TGGT1_223960 – ubiquitin interaction motif family protein in Toxoplasma gondii [A0A125YXU7]

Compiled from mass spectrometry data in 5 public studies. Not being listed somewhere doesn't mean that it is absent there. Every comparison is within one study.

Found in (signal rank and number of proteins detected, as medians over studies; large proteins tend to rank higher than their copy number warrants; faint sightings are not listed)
- tachyzoites [#600 of 4400 (3 studies, 510 to 1100)]
- cultured cells [#590 of 2600 (1 study)]

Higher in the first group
- Toxoplasma gondii infection vs uninfected — cultured human cells — quantified only in infected (n=6)